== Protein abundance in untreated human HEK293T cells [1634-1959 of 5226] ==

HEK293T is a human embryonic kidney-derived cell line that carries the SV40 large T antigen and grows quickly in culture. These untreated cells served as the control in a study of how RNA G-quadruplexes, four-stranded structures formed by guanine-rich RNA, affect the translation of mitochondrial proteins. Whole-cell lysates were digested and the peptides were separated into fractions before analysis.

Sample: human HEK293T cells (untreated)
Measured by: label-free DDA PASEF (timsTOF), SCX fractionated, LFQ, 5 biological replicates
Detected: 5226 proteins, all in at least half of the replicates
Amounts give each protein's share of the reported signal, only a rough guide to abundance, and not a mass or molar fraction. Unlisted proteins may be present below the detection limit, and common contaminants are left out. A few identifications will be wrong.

1634. RNF20 | 87 ppm
1635. XPNPEP1 | 87 ppm
1636. FDPS | 87 ppm
1637. PON2 | 87 ppm
1638. JUP | 86 ppm
1639. POLR1G | 86 ppm
1640. GABARAPL2 | 86 ppm
1641. RRAGC/RRAGD | 86 ppm
1642. TELO2 | 86 ppm
1643. DAGLB | 86 ppm
1644. NUP62 | 86 ppm
1645. CRNKL1 | 86 ppm
1646. PSME2 | 86 ppm
1647. PAF1 | 86 ppm
1648. SLC25A13 | 85 ppm
1649. TRIP12 | 85 ppm
1650. PSMB1 | 85 ppm
1651. M6PR | 85 ppm
1652. SUCLA2 | 85 ppm
1653. TOMM34 | 85 ppm
1654. SMARCB1 | 85 ppm
1655. ACACA | 85 ppm
1656. PSME3IP1 | 85 ppm
1657. RBM25 | 84 ppm
1658. EED | 84 ppm
1659. POLA1 | 84 ppm
1660. POLR1D | 84 ppm
1661. GOLPH3 | 84 ppm
1662. PDLIM1 | 84 ppm
1663. MT1X | 84 ppm
1664. TNKS1BP1 | 84 ppm
1665. JAM3 | 84 ppm
1666. CMTM6 | 84 ppm
1667. RBM12 | 84 ppm
1668. GNL2 | 84 ppm
1669. ATP6V1H | 84 ppm
1670. LRRFIP1 | 84 ppm
1671. BLMH | 83 ppm
1672. NCBP3 | 83 ppm
1673. CERS1 | 83 ppm
1674. SCML2 | 83 ppm
1675. FAM98A | 83 ppm
1676. MRPL41 | 83 ppm
1677. MTCH2 | 83 ppm
1678. CAPN1 | 83 ppm
1679. MICALL1 | 83 ppm
1680. UBTF | 83 ppm
1681. PSMB7 | 83 ppm
1682. DDX42 | 83 ppm
1683. EXOC4 | 83 ppm
1684. LSM8 | 83 ppm
1685. CD47 | 83 ppm
1686. OPA1 | 83 ppm
1687. ARCN1 | 83 ppm
1688. UMPS | 83 ppm
1689. RALY | 82 ppm
1690. CMPK1 | 82 ppm
1691. USP48 | 82 ppm
1692. NUP133 | 82 ppm
1693. ATRX | 82 ppm
1694. TMEM165 | 82 ppm
1695. LAMP2 | 82 ppm
1696. UBA5 | 82 ppm
1697. UPF3B | 82 ppm
1698. CORO1C | 82 ppm
1699. RASA2 | 82 ppm
1700. NUP155 | 82 ppm
1701. G3BP2 | 82 ppm
1702. FXR1 | 82 ppm
1703. PPIE | 82 ppm
1704. RBM34 | 82 ppm
1705. AIMP1 | 82 ppm
1706. SNX25 | 82 ppm
1707. TCAF1 | 82 ppm
1708. RAB5A | 82 ppm
1709. MAP7D1 | 82 ppm
1710. CREBBP | 81 ppm
1711. NUCB2 | 81 ppm
1712. PALS2 | 81 ppm
1713. PAK2 | 81 ppm
1714. DNTTIP2 | 81 ppm
1715. APEH | 81 ppm
1716. HK1 | 81 ppm
1717. WASHC2C | 81 ppm
1718. QRICH1 | 81 ppm
1719. LRCH4 | 81 ppm
1720. TMX3 | 81 ppm
1721. NIT2 | 81 ppm
1722. SCRIB | 81 ppm
1723. GPHN | 80 ppm
1724. GRIPAP1 | 80 ppm
1725. DNAJC3 | 80 ppm
1726. PGP | 80 ppm
1727. ACBD6 | 80 ppm
1728. CDH2 | 80 ppm
1729. TTC4 | 80 ppm
1730. ZMYM4 | 80 ppm
1731. MBIP | 80 ppm
1732. RALA | 80 ppm
1733. RFC5 | 80 ppm
1734. MTHFS | 80 ppm
1735. SUGP1 | 80 ppm
1736. CIP2A | 80 ppm
1737. TSN | 80 ppm
1738. EEA1 | 80 ppm
1739. PRKRA | 80 ppm
1740. EIF4G3 | 80 ppm
1741. WDHD1 | 80 ppm
1742. FRG1 | 80 ppm
1743. SCP2 | 80 ppm
1744. MPHOSPH8 | 80 ppm
1745. CLASP2 | 80 ppm
1746. NDUFS7 | 80 ppm
1747. NUDT5 | 79 ppm
1748. PTPA | 79 ppm
1749. CTCF | 79 ppm
1750. GCSH | 79 ppm
1751. ACTR10 | 79 ppm
1752. CLINT1 | 79 ppm
1753. ANXA11 | 79 ppm
1754. APMAP | 79 ppm
1755. FAM120A | 79 ppm
1756. GEMIN2 | 79 ppm
1757. RAB3GAP1 | 79 ppm
1758. MRPL19 | 79 ppm
1759. PREB | 79 ppm
1760. WDR36 | 79 ppm
1761. NCAPH | 79 ppm
1762. MRPL4 | 79 ppm
1763. TBCC | 78 ppm
1764. UGGT1 | 78 ppm
1765. NLE1 | 78 ppm
1766. MORF4L1 | 78 ppm
1767. MRPS35 | 78 ppm
1768. SF3B6 | 78 ppm
1769. EYA3 | 78 ppm
1770. NTPCR | 78 ppm
1771. UTP15 | 78 ppm
1772. KRT19 | 78 ppm
1773. UBA6 | 78 ppm
1774. COPS7B | 78 ppm
1775. FDFT1 | 77 ppm
1776. CMC1 | 77 ppm
1777. AUP1 | 77 ppm
1778. TUBG1/TUBG2 | 77 ppm
1779. PSMD8 | 77 ppm
1780. GATAD2A | 77 ppm
1781. HTRA2 | 77 ppm
1782. GNB1L | 77 ppm
1783. NUP160 | 77 ppm
1784. CAMK2G | 77 ppm
1785. TUBB4A | 77 ppm
1786. CHAMP1 | 77 ppm
1787. PDCL3 | 77 ppm
1788. PRTFDC1 | 77 ppm
1789. KMT2A | 77 ppm
1790. MGST3 | 77 ppm
1791. SETD2 | 77 ppm
1792. SMCHD1 | 77 ppm
1793. COX5B | 77 ppm
1794. ORC2 | 77 ppm
1795. COMT | 77 ppm
1796. MPI | 77 ppm
1797. ZNF280C | 76 ppm
1798. ZC3H13 | 76 ppm
1799. EIF2B4 | 76 ppm
1800. GET3 | 76 ppm
1801. TSPAN6 | 76 ppm
1802. LSM4 | 76 ppm
1803. PPM1F | 76 ppm
1804. IDH3B | 76 ppm
1805. MCTS1 | 76 ppm
1806. ENO2 | 76 ppm
1807. NFATC2IP | 76 ppm
1808. CHMP1A | 76 ppm
1809. MTPAP | 76 ppm
1810. CSTB | 76 ppm
1811. SEC23IP | 76 ppm
1812. POU2F1 | 76 ppm
1813. ATP5F1C | 75 ppm
1814. MRPL58 | 75 ppm
1815. PTDSS2 | 75 ppm
1816. NSMCE2 | 75 ppm
1817. ARL6IP4 | 75 ppm
1818. BRD4 | 75 ppm
1819. ZGPAT | 75 ppm
1820. RWDD4 | 75 ppm
1821. DPYSL2 | 75 ppm
1822. SH3GL1 | 75 ppm
1823. MINPP1 | 75 ppm
1824. H1-0 | 75 ppm
1825. SYNE1 | 75 ppm
1826. CASP3 | 75 ppm
1827. YTHDF3 | 75 ppm
1828. KLC2 | 75 ppm
1829. CCNL2 | 74 ppm
1830. SAMM50 | 74 ppm
1831. NEDD8 | 74 ppm
1832. RABL6 | 74 ppm
1833. ATP1B1 | 74 ppm
1834. NOMO2/NOMO3 | 74 ppm
1835. LARP4B | 74 ppm
1836. HSPBP1 | 74 ppm
1837. CLPX | 74 ppm
1838. PSPC1 | 74 ppm
1839. TP53BP1 | 74 ppm
1840. NCAPD2 | 74 ppm
1841. ARFIP1 | 74 ppm
1842. PPID | 74 ppm
1843. MIF | 73 ppm
1844. IRGQ | 73 ppm
1845. KPNA4 | 73 ppm
1846. DHCR24 | 73 ppm
1847. PQBP1 | 73 ppm
1848. FKBP8 | 73 ppm
1849. NT5DC1 | 73 ppm
1850. COA6 | 73 ppm
1851. ZCCHC17 | 73 ppm
1852. TMEM33 | 73 ppm
1853. TEX264 | 73 ppm
1854. SMAD5 | 73 ppm
1855. NDUFV1 | 73 ppm
1856. CASP7 | 73 ppm
1857. CHCHD2/CHCHD2P9 | 72 ppm
1858. CFAP20 | 72 ppm
1859. ZMYND8 | 72 ppm
1860. RAB3D | 72 ppm
1861. PITHD1 | 72 ppm
1862. CAMLG | 72 ppm
1863. COG3 | 72 ppm
1864. PITRM1 | 72 ppm
1865. ZNF512 | 72 ppm
1866. HEXB | 72 ppm
1867. NUP210 | 72 ppm
1868. UTP20 | 72 ppm
1869. ARHGEF7 | 72 ppm
1870. MRPL1 | 71 ppm
1871. NOC2L | 71 ppm
1872. GOLPH3L | 71 ppm
1873. AAMP | 71 ppm
1874. AHCTF1 | 71 ppm
1875. SAMHD1 | 71 ppm
1876. TFCP2 | 71 ppm
1877. MRPS9 | 71 ppm
1878. RNF40 | 71 ppm
1879. GNAI2 | 71 ppm
1880. NR2F1 | 71 ppm
1881. KDM3B | 71 ppm
1882. EGLN1 | 71 ppm
1883. SEC23A | 71 ppm
1884. HLA-B | 71 ppm
1885. SMNDC1 | 71 ppm
1886. LARP7 | 71 ppm
1887. RFC4 | 70 ppm
1888. WDR75 | 70 ppm
1889. GLG1 | 70 ppm
1890. ELP4 | 70 ppm
1891. EMC8 | 70 ppm
1892. CSTF2 | 70 ppm
1893. FN1 | 70 ppm
1894. RPP38 | 70 ppm
1895. PPIL2 | 70 ppm
1896. SMIM8 | 70 ppm
1897. RPS15A | 70 ppm
1898. TRAPPC2L | 70 ppm
1899. BUD31 | 70 ppm
1900. RPL34 | 70 ppm
1901. CEP192 | 70 ppm
1902. ESYT1 | 69 ppm
1903. TWF2 | 69 ppm
1904. TRIR | 69 ppm
1905. TOR1AIP1 | 69 ppm
1906. CCNK | 69 ppm
1907. IDI1 | 69 ppm
1908. TIMM13 | 69 ppm
1909. SLIRP | 69 ppm
1910. MPST | 69 ppm
1911. UBE2T | 69 ppm
1912. GSK3B | 69 ppm
1913. MYO1D | 69 ppm
1914. UCHL5 | 69 ppm
1915. PPP4C | 69 ppm
1916. MGME1 | 69 ppm
1917. BAK1 | 68 ppm
1918. EMC1 | 68 ppm
1919. ADD1 | 68 ppm
1920. CAPN2 | 68 ppm
1921. CIZ1 | 68 ppm
1922. RBM33 | 68 ppm
1923. TXNDC17 | 68 ppm
1924. ATP5PD | 68 ppm
1925. ECI2 | 68 ppm
1926. DARS2 | 68 ppm
1927. AP1G1 | 68 ppm
1928. GMPPB | 68 ppm
1929. AIP | 68 ppm
1930. IGF2R | 68 ppm
1931. CD276 | 68 ppm
1932. NUP88 | 68 ppm
1933. GPD1L | 68 ppm
1934. EPHB4 | 68 ppm
1935. NIP7 | 68 ppm
1936. CBFB | 68 ppm
1937. PSMG3 | 68 ppm
1938. ZNF428 | 68 ppm
1939. PTPN11 | 68 ppm
1940. WDR46 | 68 ppm
1941. BMI1 | 68 ppm
1942. INTS3 | 67 ppm
1943. RRP9 | 67 ppm
1944. LIMA1 | 67 ppm
1945. DDX23 | 67 ppm
1946. INA | 67 ppm
1947. PPIL4 | 67 ppm
1948. GSR | 67 ppm
1949. RIOK1 | 67 ppm
1950. EPHX1 | 67 ppm
1951. ZBTB21 | 67 ppm
1952. KGD4 | 67 ppm
1953. MRPS23 | 67 ppm
1954. CENPH | 67 ppm
1955. CDK6 | 67 ppm
1956. ZYX | 67 ppm
1957. NHLRC2 | 67 ppm
1958. ACTL6A | 66 ppm
1959. STAT1 | 66 ppm